CERS4, Ceramide synthase 4, Homo sapiens [Q9HA82]

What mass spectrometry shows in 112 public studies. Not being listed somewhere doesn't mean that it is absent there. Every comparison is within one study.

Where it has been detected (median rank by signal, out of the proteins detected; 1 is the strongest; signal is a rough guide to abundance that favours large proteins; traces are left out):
- OVCAR-3 cells; no. 1500 of 7300 (1 study)
- MUTZ-3 cells; no. 1300 of 4200 (1 study)
- exocrine pancreas; no. 1800 of 6700 (1 study)
- prostate tumor orthograft (Homo sapiens with Mus musculus); no. 1100 of 2700 (1 study)
- iPSC-derived cardiomyocytes; no. 2300 of 8500 (2 studies, 2000 to 2600)
- iPSC-derived midbrain progenitor cells; no. 2100 of 6700 (1 study)
- hESC-derived organoids; no. 2300 of 7200 (1 study)
- D283 Med cells; no. 2800 of 9600 (1 study)
- pancreatic islets; no. 2500 of 6900 (1 study)
- stratum corneum; no. 1800 of 3500 (1 study)
- Ishikawa cells; no. 2600 of 6800 (1 study)
- hepatocyte-like cells; no. 1900 of 3300 (1 study)
- LNCaP cells; no. 2800 of 6300 (2 studies, 2500 to 3100)
- liver spheroids; no. 2700 of 5900 (1 study)
- hepatocytes; no. 2400 of 4500 (5 studies, 1700 to 2600)
- SK-MEL-2 cells; no. 3300 of 8000 (1 study)
- trophectoderm-like cells; no. 3400 of 8600 (1 study)
- BT-474 cells; no. 2800 of 5600 (1 study)
- head and neck squamous cell carcinoma tumor; no. 3600 of 9200 (1 study)
- iPSC-derived neurons; no. 3300 of 7600 (2 studies, 3100 to 3400)
- cerebral cortex; no. 2900 of 6100 (2 studies, 2500 to 3400)
- HepG2 cells; no. 3300 of 7500 (8 studies, middle half 2400 to 4100)
- hepatic progenitor cells; no. 2300 of 3400 (1 study)
- Huh7 cells (Homo sapiens with Severe acute respiratory syndrome coronavirus 2); no. 3500 of 7600 (1 study)
- NCI-H660 cells; no. 4000 of 9500 (1 study)
- organotypic epidermis; no. 3400 of 6700 (1 study)
- OV231 cells; no. 3600 of 7200 (1 study)
- iPSC-derived retinal pigment epithelium; no. 3700 of 7600 (1 study)
- embryonic stem cells; no. 3700 of 7200 (3 studies, 2400 to 5600)
- induced pluripotent stem cells; no. 3900 of 7800 (7 studies, 2800 to 4200)
- liver; no. 3100 of 5100 (11 studies, middle half 2500 to 3500)
- MCF7 cells; no. 4000 of 7800 (6 studies, 1500 to 5700)
- kidney; no. 3100 of 4500 (1 study)
- induced neurons; no. 4100 of 7600 (1 study)
- 293T cells (Homo sapiens with Severe acute respiratory syndrome coronavirus 2); no. 4300 of 7600 (1 study)
- Huh7 cells; no. 4800 of 9200 (2 studies, 3500 to 6100)
- 293T cells; no. 4300 of 7600 (1 study)
- Ramos cells; no. 4200 of 6800 (1 study)
- NB4 cells; no. 3900 of 6000 (1 study)
- iPSC-derived cardiac cells; no. 4200 of 6800 (1 study)
- 22Rv1 cells; no. 4400 of 7300 (1 study)
- HCT116 cells; no. 4700 of 8300 (1 study)
- breast; no. 4400 of 7300 (1 study)
- OCI-Ly1 cells; no. 4700 of 7900 (1 study)
- MDA-MB-468 cells; no. 5200 of 8800 (2 studies, 4000 to 6400)
- OV81.2 cells; no. 4800 of 7200 (1 study)
- prostate cancer organoids; no. 4800 of 7100 (1 study)
- HAP1 cells; no. 4800 of 7200 (4 studies, 4700 to 5600)
- NCI-H1975 cells; no. 5100 of 7900 (1 study)
- N/TERT-1 keratinocytes; no. 4800 of 6900 (1 study)
- HMy2.C1R cells; no. 5300 of 7700 (1 study)
- MIA PaCa-2 cells; no. 5700 of 8600 (1 study)
- ARPE-19 cells; no. 5600 of 8300 (1 study)
- Merkel cell carcinoma xenograft tumor (Homo sapiens with Mus musculus); no. 6600 of 11000 (1 study)

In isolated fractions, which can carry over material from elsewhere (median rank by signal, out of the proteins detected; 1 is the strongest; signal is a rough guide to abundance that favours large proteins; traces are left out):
- retinal pigment epithelium, mitochondria-enriched fraction; no. 910 of 4100 (1 study)

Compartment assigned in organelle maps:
- endoplasmic reticulum membrane; HEK293 cells

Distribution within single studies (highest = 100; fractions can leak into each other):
- upper aerodigestive tract cancer cell lines 100, central nervous system cancer cell lines 49, liver cancer cell lines 49, prostate cancer cell lines 46, down to thyroid cancer cells 11
- HCC1569 cells 100, MCF7 cells 95, LCC2 cells 84, HCC1954 cells 74, down to HCC1187 cells 42
- MDA-MB-157 cells 100, HCC1419 cells 83, T47D cells 80, MCF7 cells 80, down to HCC1143 cells 23
- hepatocytes 100, Kupffer cells 17
- COG-LL-355h cells 100, REH cells 60, CCRF-SB cells 56, COG-LL-356h cells 44, down to ALL-SIL cells 5
- CAL-33 cells 100, Jurkat cells 26, HEK293T cells 15
- MCF7 cells 100, SK-MEL-2 cells 34, NCI-H1975 cells 26

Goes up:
- triple-negative breast tumor vs matched adjacent non-tumor tissue [surgically resected breast tissue from patients with triple-negative breast cancer]: 2.8-fold (n=9)
- Torin plus ATR inhibitor vs Torin alone [cultured human cells (FamC set)]: 1.8-fold (n=4)
- COX6B1 knockout vs wild type [human HEK293 cells]: 1.6-fold (n=3)
- ATP5F1B knockout vs wild type [human HEK293 cells]: 1.6-fold (n=3)
- chronic heat stress 39 °C for 4 days vs 37 °C, wild type [human HEK293T cells]: 1.9-fold (n=3)
- chronic heat stress 39 °C for 4 days vs 37 °C, Hsp90β knockout [human HEK293T cells]: 1.6-fold (n=3)
- narciclasine (24 h) vs DMSO [human HMC3 microglial cells]: 1.6-fold (n=3)
- iPSC 201B7 vs parental dermal fibroblasts [human induced pluripotent stem cells 201B7 vs human dermal fibroblasts HDF1388 in culture]: quantified only in iPSC (n=3)
- day 4 of differentiation vs day 0 iPSCs [human Ff-I01 iPSCs differentiated into hepatocyte-like cells in 2D culture]: 2.2-fold (n=2)
- day 7 of differentiation vs day 0 iPSCs [human Ff-I01 iPSCs differentiated into hepatocyte-like cells in 2D culture]: 1.9-fold (n=3)
- day 9 of differentiation vs day 0 iPSCs [human Ff-I01 iPSCs differentiated into hepatocyte-like cells in 2D culture]: 1.8-fold (n=3)
- day 11 of differentiation vs day 0 iPSCs [human Ff-I01 iPSCs differentiated into hepatocyte-like cells in 2D culture]: 3.1-fold (n=3); this study has 2 more such comparisons
- LNCaP prostate cancer cells vs benign RWPE-1 cells, both in MEM [human LNCaP prostate cancer cells vs human RWPE-1 benign prostate epithelial cells]: quantified only in LNCaP (n=3)
- long-term estrogen-deprived (LTED) cells in their own estrogen-free medium vs parental cells in normal medium [human MCF7 breast cancer cells]: 2.6-fold (n=3)
- long-term estrogen deprivation vs parental regular medium [human MCF7 breast cancer cells]: 2.5-fold (n=3)
- RMC-7977 (168 h) vs DMSO [human PANC-1 pancreatic cancer cells]: 2.4-fold (n=3)
- PC3 prostate cancer cells vs benign RWPE-1 cells, both in MEM [human PC3 prostate cancer cells vs human RWPE-1 benign prostate epithelial cells]: quantified only in PC3 (n=3)
- day 3 vs day 0 of neuronal induction, 2D culture [human ReNcell neural stem cells differentiated into neurons]: 4.3-fold (n=2)
- day 8 vs day 0 of neuronal induction, 2D culture [human ReNcell neural stem cells differentiated into neurons]: 3.1-fold (n=2)
- day 18 vs day 0 of neuronal induction, 2D culture [human ReNcell neural stem cells differentiated into neurons]: 3.5-fold (n=2)
- day 3 vs day 0 of neuronal induction, 3D culture [human ReNcell neural stem cells differentiated into neurons]: 1.5-fold (n=2); this study has 2 more such comparisons
- 1 nM R1881 for 28 h vs DMSO [human VCaP prostate cancer cells after 2 days in hormone-deprived medium]: 1.7-fold (n=3)

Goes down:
- 1000 U interferon-beta vs vehicle at time point 7 [primary human CD4 T cells]: 6.5-fold (n=4)
- neoplastic parenchyma vs histologically healthy acinar parenchyma [microdissected parenchymal regions of pancreas from pancreatic ductal adenocarcinoma patients]: 4.4-fold (n=9)
- auxin-induced UPF1 depletion (24 h) vs DMSO [human HCT116 cells with auxin-inducible degron-tagged UPF1]: 1.7-fold (n=4)
- HNF4A DNA-binding domain deletion vs wild type, at day 9 [hepatic progenitor cells (day 9 of differentiation) derived from human embryonic stem cells]: 1.5-fold (n=4)
- HNF4A DNA-binding domain deletion vs wild type, at day 16 [immature hepatocytes (day 16 of differentiation) derived from human embryonic stem cells]: quantified only in Day 16 WT (n=4)
- PRMT6 knockout vs none, both in JMJD5 knockout cells [human HepG2 cells]: 1.5-fold (n=3)
- iPSC-derived endothelial cells (day 21) vs undifferentiated iPSCs [human iPSC-derived endothelial cells vs human induced pluripotent stem cells]: 5.1-fold (n=3)
- passage 0 vs day 17 of differentiation [human induced pluripotent stem cells differentiated into keratinocytes in culture]: 1.5-fold (n=5)
- day 3 of neuronal differentiation vs undifferentiated iPSCs [human KOLF2.1J iPSCs differentiated into neurons in culture]: 6.5-fold (n=5)
- hepatocellular carcinoma tumor vs adjacent non-tumor tissue [liver tissue from patients with hepatocellular carcinoma]: 2-fold (n=124)
- CL1-5 cell line vs CL1-0 cell line [membrane proteins from human lung adenocarcinoma cell lines]: 8-fold (n=3)
- JNJ-64619178 plus indisulam (96 h) vs DMSO [human PSN1 pancreatic cancer cells]: 3.3-fold (n=8)
- 2% DMSO vs N2B27 medium without DMSO [human naive pluripotent stem cells differentiated in 2D culture toward trophectoderm]: 1.6-fold

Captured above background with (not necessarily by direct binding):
- TurboID-NUDT5 vs TurboID-GFP [streptavidin pull-downs from human HEK293 Flp-In cells expressing doxycycline-induced TurboID-NUDT5, grown with adenosine and biotin vs streptavidin pull-downs from human HEK293 Flp-In cells expressing doxycycline-induced TurboID-GFP, grown with adenosine and biotin]: 2.4-fold (n=3)
- 673A-Ald probe pull-down vs DMSO no-probe control [streptavidin pull-downs from human cells with doxycycline-induced NRAS Q61R expression after 14 days of senescence induction]: quantified only in 673A-Ald probe (n=4)
- NS4A BioID vs negative control [BioID proximity-labelled proteins from human T-REx HEK293 cells]: quantified only in NS4A (n=4)

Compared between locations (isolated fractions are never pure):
- isolated cerebral vessels vs bulk cortical tissue [cortical brain tissue of healthy adult humans]: 2.3-fold higher (n=4)
- hepatic stellate cells vs hepatocytes [Homo sapiens]: quantified only in Hepatocytes (n=3)
- HUVECs vs iPSCs [Homo sapiens]: quantified only in iPSC (n=3)
- MoVes vs small EVs [extracellular vesicles from human MDA-MB-231 breast cancer cells]: quantified only in MoVes (n=3)
- islets vs exocrine tissue, non-pregnant [Homo sapiens]: 1.6-fold lower (n=6)

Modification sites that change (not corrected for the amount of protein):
- S342 phosphorylation (Q9HA82): CRP-XL (10 µg/ml, 5 min) vs resting [washed blood platelets from healthy adult volunteers]: 1.6-fold lower (n=5)
- S342 phosphorylation (Q9HA82): cisplatin for 24 h vs untreated, V5-CT45 cells [human OVCAR5 ovarian cancer cells]: quantified only in CT45 cisplatin 24h (n=4)
- S347 and/or S350 phosphorylation (Q9HA82): cisplatin for 24 h vs untreated, V5-CT45 cells [human OVCAR5 ovarian cancer cells]: quantified only in CT45 cisplatin 24h (n=4)